**Endoribonuclease EndoA (ndoA) in Bacillus subtilis**

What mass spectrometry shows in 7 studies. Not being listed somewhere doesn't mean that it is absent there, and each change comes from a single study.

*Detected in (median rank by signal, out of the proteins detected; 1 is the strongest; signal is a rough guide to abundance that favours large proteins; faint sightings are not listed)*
spores and germinating cells | #630 of 1500 (1 study)
cultured cells | #680 of 1700 (4 studies, 620 to 1000)
spores | #860 of 1300 (1 study)
pellicle biofilm | #1200 of 2500 (1 study)